**Trypanosoma cruzi Tc00.1047053511575.60, Isocitrate dehydrogenase [NADP]**

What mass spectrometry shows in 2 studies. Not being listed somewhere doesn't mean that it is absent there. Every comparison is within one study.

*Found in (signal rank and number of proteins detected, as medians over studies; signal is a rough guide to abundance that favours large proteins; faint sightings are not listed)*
- amastigotes  no. 250 of 4700 (1 study)
- trypomastigotes  no. 300 of 3400 (1 study)
- epimastigotes  no. 660 of 7500 (1 study)
- cultured cells  no. 440 of 1900 (1 study)